# Rattus norvegicus ENSRNOG00000063280, Small ribosomal subunit protein uS5 C-terminal domain-containing protein

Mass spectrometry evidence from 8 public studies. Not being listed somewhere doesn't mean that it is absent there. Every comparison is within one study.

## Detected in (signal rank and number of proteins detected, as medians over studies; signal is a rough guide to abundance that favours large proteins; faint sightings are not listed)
  INS-1E cells [rank 160 of 10000 (1 study)]
  NR8383 cells [rank 130 of 6000 (1 study)]
  bone marrow mesenchymal stromal cells [rank 320 of 7300 (1 study)]
  submandibular gland [rank 400 of 4700 (1 study)]
  spinal cord [rank 3800 of 6700 (2 studies, 3400 to 4200)]

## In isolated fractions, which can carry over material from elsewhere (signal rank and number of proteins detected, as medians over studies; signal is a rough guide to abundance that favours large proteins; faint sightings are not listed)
  INS-1E cells, nucleus [rank 180 of 9300 (1 study)]
  INS-1E cells, membranes [rank 180 of 9300 (1 study)]
  liver, microsomes [rank 240 of 5400 (1 study)]
  INS-1E cells, cytoplasm [rank 320 of 6800 (1 study)]

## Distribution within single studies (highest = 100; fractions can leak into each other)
  fractions of INS-1E cells: nucleus 100, membranes 59, whole 59, cytoplasm 48

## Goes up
  angiotumoroid (tumor cells plus microvascular fragments) vs tumor cell spheroid [angiotumoroids of primary rat breast tumor cells co-cultured with adipose-derived microvascular fragments in low-attachment culture vs spheroids of primary rat breast tumor cells grown in low-attachment culture]: 1.7-fold (n=4)

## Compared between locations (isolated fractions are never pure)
  cytoplasm vs total lysate [Rattus norvegicus INS-1E cells]: 1.8-fold lower (n=3)
  nucleus vs total lysate [Rattus norvegicus INS-1E cells]: 1.6-fold higher (n=3)